Arabidopsis thaliana HLB1 (Protein HLB1)

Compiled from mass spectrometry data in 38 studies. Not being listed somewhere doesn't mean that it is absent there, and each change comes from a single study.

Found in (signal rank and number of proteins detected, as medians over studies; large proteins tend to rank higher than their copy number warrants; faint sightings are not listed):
- cell suspension culture; rank 880 of 4800 (1 study)
- mature pollen; rank 910 of 3700 (1 study)
- seedling; rank 1300 of 5000 (11 studies, middle half 980 to 2000)
- root; rank 1500 of 5700 (6 studies, 1100 to 2200)
- seed; rank 1900 of 7800 (1 study)
- cultured cells; rank 1400 of 3500 (3 studies, 1100 to 1800)
- shoot; rank 2000 of 5200 (4 studies, 1700 to 3600)
- whole plant; rank 2000 of 4600 (5 studies, 1500 to 2300)
- rosette; rank 1800 of 4000 (2 studies, 1600 to 2000)
- leaf; rank 2000 of 3200 (3 studies, 1600 to 2500)
- leaf epidermis; rank 2200 of 3700 (1 study)

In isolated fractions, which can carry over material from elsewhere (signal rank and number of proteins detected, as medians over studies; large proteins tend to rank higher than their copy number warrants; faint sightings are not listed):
- cell suspension culture, soluble fraction; rank 850 of 6000 (1 study)

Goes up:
- 3-day-old Arabidopsis thaliana seedlings; bpg2 mutant with heterozygous uS10c deletion vs wild type: 3.7x (n=3)
- 6-day-old Arabidopsis thaliana Col-0 seedlings; lincomycin vs untreated, in Col-0: 1.8x (n=3)

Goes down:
- whole seedlings of Arabidopsis thaliana Col-0 grown 3 days in the dark; 24 h white light vs 0 h (etiolated): 1.5x (n=3)
- Arabidopsis thaliana plants; carbon starvation vs control with carbon, in atg7 knockout: 1.8x (n=4)

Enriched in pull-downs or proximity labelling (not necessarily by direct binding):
- anti-GFP pull-downs from leaves of adult Arabidopsis thaliana plants inoculated with Pseudomonas syringae pv. tomato DC3000 (HopZ1a); YFP-RH3 pull-down vs untransformed control, Pst DC3000 (HopZ1a) inoculated: quantified only in RH3 HopZ1a (n=3)
- streptavidin pull-downs from biotin-treated rhm1-1 mutant seedlings expressing TurboID-YFP-LTI6b vs streptavidin pull-downs from biotin-treated rhm1-1 mutant seedlings without TurboID construct; TurboID-YFP-LTI6b pull-down vs untagged rhm1-1 background: 3.2x (n=3)

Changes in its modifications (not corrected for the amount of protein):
- S152 phosphorylation (Q9FHY8): Arabidopsis thaliana suspension cell cultures; phosphite vs phosphate-starved: 1.9x higher (n=3)